## Cricetulus griseus Fabp4, Fatty acid-binding protein, adipocyte

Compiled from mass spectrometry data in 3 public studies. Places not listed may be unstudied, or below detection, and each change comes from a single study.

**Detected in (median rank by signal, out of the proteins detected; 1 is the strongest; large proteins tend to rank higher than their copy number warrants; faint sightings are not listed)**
- CHO cells: #330 of 1100 (1 study)
- CHO-K1 cells: #760 of 3000 (1 study)

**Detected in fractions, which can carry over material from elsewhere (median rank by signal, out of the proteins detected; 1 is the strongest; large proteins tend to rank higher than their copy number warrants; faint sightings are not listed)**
- CHO cells, culture medium: #30 of 1400 (1 study)